## meep (Meep), Drosophila melanogaster

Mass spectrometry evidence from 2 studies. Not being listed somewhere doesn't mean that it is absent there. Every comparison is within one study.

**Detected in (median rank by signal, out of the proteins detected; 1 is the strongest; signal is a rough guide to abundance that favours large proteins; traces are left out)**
• prepupa [no. 3800 of 6900 (1 study)]

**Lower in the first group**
• POLγ exonuclease-deficient mtDNA mutator vs tamas wild-type control — fat body of third instar Drosophila melanogaster larvae — 8.5-fold (n=4)
• POLγ exonuclease-deficient mtDNA mutator vs tamas wild-type control — whole third instar Drosophila melanogaster larvae — 3.1-fold (n=4)
• Lsp2 knockdown vs control — Drosophila melanogaster prepupae — 3-fold (n=6)